Anionic phospholipids and sulfatides in the cerebrum of female non-transgenic mice

Cerebrum from female non-transgenic control mice on a purified control diet was analysed by direct-infusion shotgun lipidomics on an Orbitrap instrument in negative ion mode. This mode covers phosphatidylserines, phosphatidylinositols, phosphatidylglycerols, bis(monoacylglycero)phosphates and sulfatides. Bis(monoacylglycero)phosphate is a lipid of late endosomes and lysosomes that the study links to microglia and progranulin.

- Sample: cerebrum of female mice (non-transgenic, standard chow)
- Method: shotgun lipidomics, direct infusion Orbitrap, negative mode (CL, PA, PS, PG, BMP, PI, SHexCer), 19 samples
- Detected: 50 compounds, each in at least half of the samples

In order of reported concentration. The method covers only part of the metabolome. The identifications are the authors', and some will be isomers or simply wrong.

PS 18:0_22:6; PI 16:0_18:1; PS 18:0_18:1; PI 18:0_20:4; SHexCer 18:1;O2/24:1; PS 18:0_18:2; PS 20:0_20:4 or PS 18:0_22:4; PG 16:0_18:1; PI 16:0_20:4; PI 18:1_20:4; PG 18:0_18:1; PS 16:0_18:1; SHexCer 18:1;O2/24:0; PS 18:0_20:1; SHexCer 18:1;O2/22:0;O; SHexCer 18:1;O2/24:0;O; PS 22:6_22:4; SHexCer 18:1;O2/25:0 or SHexCer 18:1;O2/24:1;O; SHexCer 18:1;O2/18:0; PS 22:6_22:6.
PG 18:1_18:1; SHexCer 18:1;O2/22:0; PI 18:0_22:6; BMP 22:6_22:6; PI 18:2_20:4 or PI 16:0_22:6; SHexCer 18:1;O2/24:2; PI 18:0_18:1; PG 18:0_18:0; SHexCer 18:1;O2/22:1; PS 20:0_20:1 or PS 18:0_22:1; PI 16:0_18:2; PS 20:0_20:2 or PS 18:0_22:2; PG 18:2_18:2; SHexCer 18:1;O2/23:0; PI 16:1_20:4; PS 20:0_22:1; PG 16:0_16:0; PS 20:0_22:2; SHexCer 18:1;O2/22:1;O; SHexCer 18:1;O2/18:0;O.
SHexCer 18:1;O2/24:2;O; BMP 20:4_22:6; SHexCer 18:1;O2/20:0;O; BMP 18:1_20:4; PI 18:0_18:2; BMP 18:1_22:6; SHexCer 18:1;O2/20:0; PI 18:2_22:6; BMP 20:4_20:4; PI 18:0_22:4.

Stearoyl-docosahexaenoyl phosphatidylserine is by far the leading species, as expected for brain. Stearoyl-arachidonoyl phosphatidylinositol and several long-chain sulfatides, which are myelin lipids, also rank high. Bis(monoacylglycero)phosphates are low, with BMP 22:6_22:6 the most abundant.